**JAL20 – Jacalin-related lectin 20 in Arabidopsis thaliana [O80998]**

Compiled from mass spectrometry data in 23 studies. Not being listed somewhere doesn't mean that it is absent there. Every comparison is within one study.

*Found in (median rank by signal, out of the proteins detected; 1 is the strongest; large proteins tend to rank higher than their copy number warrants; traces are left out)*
* root [#830 of 5700 (6 studies, 590 to 2000)]
* seedling [#1800 of 3900 (12 studies, middle half 1500 to 2500)]
* seed [#3300 of 7800 (1 study)]

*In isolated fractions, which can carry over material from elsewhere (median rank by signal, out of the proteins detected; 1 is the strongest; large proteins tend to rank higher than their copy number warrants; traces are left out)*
* root, plasma membrane [#62 of 4800 (1 study)]

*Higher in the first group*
* roots of 11-day-old Arabidopsis thaliana seedlings; 10 mM KNO3 vs 1 mM KNO3, in Col-0 wild type: 1.8-fold (n=4)
* seeds of Arabidopsis thaliana Col-0; 48 h vs 26 h after imbibition: 3-fold (n=3)
* seeds of Arabidopsis thaliana accession Col-0; imbibed (48 h) vs after-ripened seeds, monosomal fraction: 7.2-fold (n=3)
* 6-day-old Arabidopsis thaliana Col-0 seedlings; lincomycin vs untreated, in Col-0: 2.1-fold (n=3)
* 6-day-old Arabidopsis thaliana gun1-102 mutant seedlings; lincomycin vs untreated, in gun1-102 mutant: 2-fold (n=3)
* Arabidopsis thaliana plants; carbon starvation vs control with carbon, in atg5 knockout: 1.6-fold (n=4)

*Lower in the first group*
* seeds of Arabidopsis thaliana accession Cvi-0 vs seeds of Arabidopsis thaliana accession Col-0; Cvi-0 vs Col-0, imbibed seeds, monosomal fraction: 2.5-fold (n=3)
* seeds of Arabidopsis thaliana accession Cvi-0 vs seeds of Arabidopsis thaliana accession Col-0; Cvi-0 vs Col-0, imbibed seeds, polysomal fraction: 2.8-fold (n=3)
* whole seedlings of Arabidopsis thaliana Col-0 grown 3 days in the dark; 24 h white light vs 0 h (etiolated): 1.9-fold (n=3)
* whole seedlings of Arabidopsis thaliana Col-0 grown 3 days in the dark; 72 h white light vs 0 h (etiolated): 2.2-fold (n=3)
* whole seedlings of Arabidopsis thaliana Col-0 grown 3 days in the dark; 96 h white light vs 0 h (etiolated): 2.3-fold (n=3)
* whole Arabidopsis thaliana plants; var1-1 mutant vs wild type, under cold stress at 12 °C: quantified only in WT cold (n=3)
* Arabidopsis thaliana Col-0 plants; carbon starvation vs control with carbon: 4.6-fold (n=4)